# Plasma acylcarnitines in middle-aged and older adults before placebo supplementation

Venous blood plasma was taken from healthy men and women aged 45 to 79 without clinical cardiovascular disease but with below-normal endothelium-dependent dilation. They had been randomized to 12 weeks of placebo capsules in a trial of oral curcumin, and these samples were drawn at baseline, before any capsules were taken. Carnitine shuttles long-chain fatty acids into mitochondria, and acylcarnitines in plasma reflect fatty acid and amino acid oxidation. A targeted panel measured free carnitine and a set of short-, medium- and long-chain acylcarnitines.

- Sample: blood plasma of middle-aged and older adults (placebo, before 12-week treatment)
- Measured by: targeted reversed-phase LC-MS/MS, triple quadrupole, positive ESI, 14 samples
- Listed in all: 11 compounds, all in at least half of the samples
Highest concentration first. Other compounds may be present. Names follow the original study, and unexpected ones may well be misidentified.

| Rank | Metabolite |
| --- | --- |
| 1 | Carnitine |
| 2 | CAR 2:0 |
| 3 | CAR 3:0 |
| 4 | CAR 18:1 |
| 5 | CAR 16:0 |
| 6 | CAR 8:0 |
| 7 | CAR 4:0 |
| 8 | CAR 5:0 |
| 9 | CAR 18:0 |
| 10 | CAR 14:0 |
| 11 | CAR 12:0 |

Free carnitine is the most abundant species in this panel, followed by acetylcarnitine (CAR 2:0) and then propionylcarnitine (CAR 3:0). Long-chain species such as oleoyl- (CAR 18:1) and palmitoylcarnitine (CAR 16:0) are present at much lower levels.